Mus musculus Dsg1b – Desmoglein-1-beta

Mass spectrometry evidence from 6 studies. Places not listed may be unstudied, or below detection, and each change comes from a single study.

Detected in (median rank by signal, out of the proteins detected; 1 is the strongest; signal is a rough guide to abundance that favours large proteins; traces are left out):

back skin — #180 of 3600 (1 study)
forepaw — #200 of 3500 (1 study)
saliva — #400 of 2700 (1 study)
tear fluid — #250 of 1100 (1 study)
skin — #1500 of 2700 (3 studies, 1100 to 1600)